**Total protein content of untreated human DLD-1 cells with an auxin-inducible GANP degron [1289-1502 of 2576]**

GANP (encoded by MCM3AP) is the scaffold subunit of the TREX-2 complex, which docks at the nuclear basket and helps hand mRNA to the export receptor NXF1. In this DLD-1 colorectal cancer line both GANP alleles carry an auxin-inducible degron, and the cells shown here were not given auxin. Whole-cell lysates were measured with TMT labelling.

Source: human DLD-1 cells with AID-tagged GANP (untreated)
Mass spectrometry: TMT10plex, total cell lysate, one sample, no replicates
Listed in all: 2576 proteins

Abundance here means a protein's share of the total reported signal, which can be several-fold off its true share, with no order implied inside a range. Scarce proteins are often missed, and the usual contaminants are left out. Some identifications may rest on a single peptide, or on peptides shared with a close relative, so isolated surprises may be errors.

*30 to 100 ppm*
{"symbol": "AAK1", "protein": "AP2-associated protein kinase 1"}
{"symbol": "ACOT13", "protein": "Acyl-coenzyme A thioesterase 13"}
{"symbol": "ACSL4", "protein": "Long-chain-fatty-acid--CoA ligase 4"}
{"symbol": "ACTR10", "protein": "Actin-related protein 10"}
{"symbol": "AFG2A", "protein": "ATPase family gene 2 protein homolog A"}
{"symbol": "AGFG1", "protein": "Arf-GAP domain and FG repeat-containing protein 1"}
{"symbol": "AKAP17A", "protein": "A-kinase anchor protein 17A"}
{"symbol": "AKAP8L", "protein": "A-kinase anchor protein 8-like"}
{"symbol": "ALDH16A1", "protein": "Aldehyde dehydrogenase family 16 member A1"}
{"symbol": "ANAPC1", "protein": "Anaphase-promoting complex subunit 1"}
{"symbol": "APTX", "protein": "Aprataxin"}
{"symbol": "ARHGAP32", "protein": "Rho GTPase-activating protein 32"}
{"symbol": "ARHGAP5", "protein": "Rho GTPase-activating protein 5"}
{"symbol": "ARHGEF7", "protein": "Rho guanine nucleotide exchange factor 7"}
{"symbol": "ATRX", "protein": "Transcriptional regulator ATRX"}
{"symbol": "BACC1", "protein": "BPTF-associated chromatin complex component 1"}
{"symbol": "BRCC3", "protein": "Lys-63-specific deubiquitinase BRCC36"}
{"symbol": "BRD4", "protein": "Bromodomain-containing protein 4"}
{"symbol": "BTAF1", "protein": "TATA-binding protein-associated factor 172"}
{"symbol": "CALD1", "protein": "Caldesmon"}
{"symbol": "CCDC50", "protein": "Coiled-coil domain-containing protein 50"}
{"symbol": "CDC16", "protein": "Cell division cycle protein 16 homolog"}
{"symbol": "CDC42BPG", "protein": "Serine/threonine-protein kinase MRCK gamma"}
{"symbol": "CDC73", "protein": "Parafibromin"}
{"symbol": "CHAF1A", "protein": "Chromatin assembly factor 1 subunit A"}
{"symbol": "CHD1", "protein": "Chromodomain-helicase-DNA-binding protein 1"}
{"symbol": "CLU", "protein": "Clusterin"}
{"symbol": "CMSS1", "protein": "Protein CMSS1"}
{"symbol": "COIL", "protein": "Coilin"}
{"symbol": "CORO7", "protein": "Coronin-7"}
{"symbol": "CPVL", "protein": "Probable serine carboxypeptidase CPVL"}
{"symbol": "CRYBG3", "protein": "Very large A-kinase anchor protein"}
{"symbol": "CRYZL1", "protein": "Quinone oxidoreductase-like protein 1"}
{"symbol": "CTCF", "protein": "Transcriptional repressor CTCF"}
{"symbol": "CTSL", "protein": "Procathepsin L"}
{"symbol": "CUL4A", "protein": "Cullin-4A"}
{"symbol": "CUL4B", "protein": "Cullin-4B"}
{"symbol": "CWC22", "protein": "Pre-mRNA-splicing factor CWC22 homolog"}
{"symbol": "CXADR", "protein": "Coxsackievirus and adenovirus receptor"}
{"symbol": "DCAF13", "protein": "DDB1- and CUL4-associated factor 13"}
{"symbol": "DCAF7", "protein": "DDB1- and CUL4-associated factor 7"}
{"symbol": "DENR", "protein": "Density-regulated protein"}
{"symbol": "DNAJB12", "protein": "DnaJ homolog subfamily B member 12"}
{"symbol": "DNAJC13", "protein": "DnaJ homolog subfamily C member 13"}
{"symbol": "DOCK7", "protein": "Dedicator of cytokinesis protein 7"}
{"symbol": "DPF2", "protein": "Zinc finger protein ubi-d4"}
{"symbol": "DTX3L", "protein": "E3 ubiquitin-protein ligase DTX3L"}
{"symbol": "ECI2", "protein": "Enoyl-CoA delta isomerase 2"}
{"symbol": "EDC3", "protein": "Enhancer of mRNA-decapping protein 3"}
{"symbol": "EIF2B4", "protein": "Translation initiation factor eIF2B subunit delta"}
{"symbol": "EIF2D", "protein": "Eukaryotic translation initiation factor 2D"}
{"symbol": "EMC7", "protein": "Endoplasmic reticulum membrane protein complex subunit 7"}
{"symbol": "ENAH", "protein": "Protein enabled homolog"}
{"symbol": "EPB41", "protein": "Protein 4.1"}
{"symbol": "EPS8", "protein": "Epidermal growth factor receptor kinase substrate 8"}
{"symbol": "ERLIN1", "protein": "Erlin-1"}
{"symbol": "EXOSC2", "protein": "Exosome complex component RRP4"}
{"symbol": "EXOSC4", "protein": "Exosome complex component RRP41"}
{"symbol": "EXOSC5", "protein": "Exosome complex component RRP46"}
{"symbol": "EXOSC7", "protein": "Exosome complex component RRP42"}
{"symbol": "FIP1L1", "protein": "Pre-mRNA 3'-end-processing factor FIP1"}
{"symbol": "FNBP1L", "protein": "Formin-binding protein 1-like"}
{"symbol": "FNDC3B", "protein": "Fibronectin type III domain-containing protein 3B"}
{"symbol": "FTH1", "protein": "Ferritin heavy chain"}
{"symbol": "GABPA", "protein": "GA-binding protein alpha chain"}
{"symbol": "GAK", "protein": "Cyclin-G-associated kinase"}
{"symbol": "GATAD2A", "protein": "Transcriptional repressor p66-alpha"}
{"symbol": "GIT1", "protein": "ARF GTPase-activating protein GIT1"}
{"symbol": "GMPR2", "protein": "GMP reductase 2"}
{"symbol": "GPC1", "protein": "Glypican-1"}
{"symbol": "GRHL2", "protein": "Grainyhead-like protein 2 homolog"}
{"symbol": "GTF2E1", "protein": "General transcription factor IIE subunit 1"}
{"symbol": "GTF3C2", "protein": "General transcription factor 3C polypeptide 2"}
{"symbol": "GTF3C3", "protein": "General transcription factor 3C polypeptide 3"}
{"symbol": "HDGFL2", "protein": "Hepatoma-derived growth factor-related protein 2"}
{"symbol": "HIP1R", "protein": "Huntingtin-interacting protein 1-related protein"}
{"symbol": "HMGN2", "protein": "Non-histone chromosomal protein HMG-17"}
{"symbol": "HPF1", "protein": "Histone PARylation factor 1"}
{"symbol": "INTS1", "protein": "Integrator complex subunit 1"}
{"symbol": "INTS13", "protein": "Integrator complex subunit 13"}
{"symbol": "IWS1", "protein": "Protein IWS1 homolog"}
{"symbol": "KPNA3", "protein": "Importin subunit alpha-4"}
{"symbol": "KRR1", "protein": "KRR1 small subunit processome component homolog"}
{"symbol": "LACTB", "protein": "Serine beta-lactamase-like protein LACTB, mitochondrial"}
{"symbol": "LAMB3", "protein": "Laminin subunit beta-3"}
{"symbol": "LAMC1", "protein": "Laminin subunit gamma-1"}
{"symbol": "LARP4", "protein": "La-related protein 4"}
{"symbol": "LARP4B", "protein": "La-related protein 4B"}
{"symbol": "LPP", "protein": "Lipoma-preferred partner"}
{"symbol": "LSM12", "protein": "Protein LSM12"}
{"symbol": "LYN", "protein": "Tyrosine-protein kinase Lyn"}
{"symbol": "MAD1L1", "protein": "Mitotic spindle assembly checkpoint protein MAD1"}
{"symbol": "MAP3K20", "protein": "Mitogen-activated protein kinase kinase kinase 20"}
{"symbol": "MED16", "protein": "Mediator of RNA polymerase II transcription subunit 16"}
{"symbol": "MORF4L1", "protein": "Mortality factor 4-like protein 1"}
{"symbol": "MPG", "protein": "DNA-3-methyladenine glycosylase"}
{"symbol": "MPHOSPH8", "protein": "M-phase phosphoprotein 8"}
{"symbol": "MPP7", "protein": "MAGUK p55 subfamily member 7"}
{"symbol": "MRPS23", "protein": "Small ribosomal subunit protein mS23"}
{"symbol": "MRPS31", "protein": "Small ribosomal subunit protein mS31"}
{"symbol": "MYO5A", "protein": "Unconventional myosin-Va"}
{"symbol": "MYO5B", "protein": "Unconventional myosin-Vb"}
{"symbol": "NBN", "protein": "Nibrin"}
{"symbol": "NCBP3", "protein": "Nuclear cap-binding protein subunit 3"}
{"symbol": "NDC1", "protein": "Nucleoporin NDC1"}
{"symbol": "NELFE", "protein": "Negative elongation factor E"}
{"symbol": "NLE1", "protein": "Notchless protein homolog 1"}
{"symbol": "NOC4L", "protein": "Nucleolar complex protein 4 homolog"}
{"symbol": "NOL10", "protein": "Nucleolar protein 10"}
{"symbol": "NOL8", "protein": "Nucleolar protein 8"}
{"symbol": "NOL9", "protein": "Polynucleotide 5'-hydroxyl-kinase NOL9"}
{"symbol": "NOSIP", "protein": "Nitric oxide synthase-interacting protein"}
{"symbol": "NUP188", "protein": "Nucleoporin NUP188"}
{"symbol": "NUP35", "protein": "Nucleoporin NUP35"}
{"symbol": "NUP58", "protein": "Nucleoporin p58/p45"}
{"symbol": "NUP85", "protein": "Nuclear pore complex protein Nup85"}
{"symbol": "ORC2", "protein": "Origin recognition complex subunit 2"}
{"symbol": "PALLD", "protein": "Palladin"}
{"symbol": "PARP4", "protein": "Protein mono-ADP-ribosyltransferase PARP4"}
{"symbol": "PATJ", "protein": "InaD-like protein"}
{"symbol": "PCF11", "protein": "Pre-mRNA cleavage complex 2 protein Pcf11"}
{"symbol": "PCID2", "protein": "PCI domain-containing protein 2"}
{"symbol": "PCNT", "protein": "Pericentrin"}
{"symbol": "PDS5B", "protein": "Sister chromatid cohesion protein PDS5 homolog B"}
{"symbol": "PHLDA1", "protein": "Pleckstrin homology-like domain family A member 1"}
{"symbol": "PIP4K2C", "protein": "Phosphatidylinositol 5-phosphate 4-kinase type-2 gamma"}
{"symbol": "PLCB3", "protein": "1-phosphatidylinositol 4,5-bisphosphate phosphodiesterase beta-3"}
{"symbol": "PLRG1", "protein": "Pleiotropic regulator 1"}
{"symbol": "PNO1", "protein": "RNA-binding protein PNO1"}
{"symbol": "POF1B", "protein": "Protein POF1B"}
{"symbol": "POLA1", "protein": "DNA polymerase alpha catalytic subunit"}
{"symbol": "POLD3", "protein": "DNA polymerase delta subunit 3"}
{"symbol": "POLR2C", "protein": "DNA-directed RNA polymerase II subunit RPB3"}
{"symbol": "POLR2G", "protein": "DNA-directed RNA polymerase II subunit RPB7"}
{"symbol": "PPAN", "protein": "Suppressor of SWI4 1 homolog"}
{"symbol": "PPHLN1", "protein": "Periphilin-1"}
{"symbol": "PPIE", "protein": "Peptidyl-prolyl cis-trans isomerase E"}
{"symbol": "PPIL3", "protein": "Peptidyl-prolyl cis-trans isomerase-like 3"}
{"symbol": "PPP4R2", "protein": "Serine/threonine-protein phosphatase 4 regulatory subunit 2"}
{"symbol": "PPWD1", "protein": "Peptidylprolyl isomerase domain and WD repeat-containing protein 1"}
{"symbol": "PRP4K", "protein": "Serine/threonine-protein kinase PRP4 homolog"}
{"symbol": "PRRC2A", "protein": "Protein PRRC2A"}
{"symbol": "PRRC2C", "protein": "Protein PRRC2C"}
{"symbol": "PTPN2", "protein": "Tyrosine-protein phosphatase non-receptor type 2"}
{"symbol": "PTPRK", "protein": "Receptor-type tyrosine-protein phosphatase kappa"}
{"symbol": "RAD21", "protein": "Double-strand-break repair protein rad21 homolog"}
{"symbol": "RAP1B", "protein": "Ras-related protein Rap-1b"}
{"symbol": "RB1", "protein": "Retinoblastoma-associated protein"}
{"symbol": "RBBP6", "protein": "E3 ubiquitin-protein ligase RBBP6"}
{"symbol": "RBM15", "protein": "RNA-binding protein 15"}
{"symbol": "RBM19", "protein": "Probable RNA-binding protein 19"}
{"symbol": "RBM28", "protein": "RNA-binding protein 28"}
{"symbol": "RBM34", "protein": "RNA-binding protein 34"}
{"symbol": "RBM4", "protein": "RNA-binding protein 4"}
{"symbol": "RBMS2", "protein": "RNA-binding motif, single-stranded-interacting protein 2"}
{"symbol": "RBPJ", "protein": "Recombining binding protein suppressor of hairless"}
{"symbol": "REPS1", "protein": "RalBP1-associated Eps domain-containing protein 1"}
{"symbol": "RHOF", "protein": "Rho-related GTP-binding protein RhoF"}
{"symbol": "RNASEH2A", "protein": "Ribonuclease H2 subunit A"}
{"symbol": "RNF213", "protein": "E3 ubiquitin-protein ligase RNF213"}
{"symbol": "RPA3", "protein": "Replication protein A 14 kDa subunit"}
{"symbol": "RRAS2", "protein": "Ras-related protein R-Ras2"}
{"symbol": "RRP8", "protein": "Ribosomal RNA-processing protein 8"}
{"symbol": "RSL24D1", "protein": "Probable ribosome biogenesis protein RLP24"}
{"symbol": "RSRC2", "protein": "Arginine/serine-rich coiled-coil protein 2"}
{"symbol": "RSU1", "protein": "Ras suppressor protein 1"}
{"symbol": "RUNX2", "protein": "Runt-related transcription factor 2"}
{"symbol": "SEH1L", "protein": "Nucleoporin SEH1"}
{"symbol": "SETD3", "protein": "Actin-histidine N-methyltransferase"}
{"symbol": "SIPA1L1", "protein": "Signal-induced proliferation-associated 1-like protein 1"}
{"symbol": "SMARCD2", "protein": "SWI/SNF-related matrix-associated actin-dependent regulator of chromatin subfamily D member 2"}
{"symbol": "SNRPA", "protein": "U1 small nuclear ribonucleoprotein A"}
{"symbol": "SNTB1", "protein": "Beta-1-syntrophin"}
{"symbol": "SNTB2", "protein": "Beta-2-syntrophin"}
{"symbol": "SP1", "protein": "Transcription factor Sp1"}
{"symbol": "SPTBN2", "protein": "Spectrin beta chain, non-erythrocytic 2"}
{"symbol": "SRPK1", "protein": "SRSF protein kinase 1"}
{"symbol": "STAG2", "protein": "Cohesin subunit SA-2"}
{"symbol": "STRN3", "protein": "Striatin-3"}
{"symbol": "SURF6", "protein": "Surfeit locus protein 6"}
{"symbol": "SYTL2", "protein": "Synaptotagmin-like protein 2"}
{"symbol": "TACSTD2", "protein": "Tumor-associated calcium signal transducer 2"}
{"symbol": "TAPBP", "protein": "Tapasin"}
{"symbol": "TARS2", "protein": "Threonine--tRNA ligase, mitochondrial"}
{"symbol": "TBX3", "protein": "T-box transcription factor TBX3"}
{"symbol": "THOC3", "protein": "THO complex subunit 3"}
{"symbol": "THOC5", "protein": "THO complex subunit 5"}
{"symbol": "THYN1", "protein": "Thymocyte nuclear protein 1"}
{"symbol": "TNS4", "protein": "Tensin-4"}
{"symbol": "TOE1", "protein": "Target of EGR1 protein 1"}
{"symbol": "TONSL", "protein": "Tonsoku-like protein"}
{"symbol": "TP53", "protein": "Cellular tumor antigen p53"}
{"symbol": "TRIM26", "protein": "Tripartite motif-containing protein 26"}
{"symbol": "TRIM56", "protein": "E3 ubiquitin-protein ligase TRIM56"}
{"symbol": "TRIOBP", "protein": "TRIO and F-actin-binding protein"}
{"symbol": "TRIP12", "protein": "E3 ubiquitin-protein ligase TRIP12"}
{"symbol": "TRMT1L", "protein": "tRNA (guanine(27)-N(2))-dimethyltransferase"}
{"symbol": "TUBGCP3", "protein": "Gamma-tubulin complex component 3"}
{"symbol": "UBAP2", "protein": "Ubiquitin-associated protein 2"}
{"symbol": "URI1", "protein": "Unconventional prefoldin RPB5 interactor 1"}
{"symbol": "VRK2", "protein": "Serine/threonine-protein kinase VRK2"}
{"symbol": "WAPL", "protein": "Wings apart-like protein homolog"}
{"symbol": "WASHC4", "protein": "WASH complex subunit 4"}
{"symbol": "WDR11", "protein": "WD repeat-containing protein 11"}
{"symbol": "WDR74", "protein": "WD repeat-containing protein 74"}
{"symbol": "YES1", "protein": "Tyrosine-protein kinase Yes"}
{"symbol": "YIPF5", "protein": "Protein YIPF5"}
{"symbol": "YJU2", "protein": "Splicing factor YJU2"}
{"symbol": "YY1", "protein": "Transcriptional repressor protein YY1"}
{"symbol": "ZC3H11A", "protein": "Zinc finger CCCH domain-containing protein 11A"}
{"symbol": "ZC3H13", "protein": "Zinc finger CCCH domain-containing protein 13"}
{"symbol": "ZC3H18", "protein": "Zinc finger CCCH domain-containing protein 18"}
{"symbol": "ZMYM2", "protein": "Zinc finger MYM-type protein 2"}
{"symbol": "ZNF207", "protein": "BUB3-interacting and GLEBS motif-containing protein ZNF207"}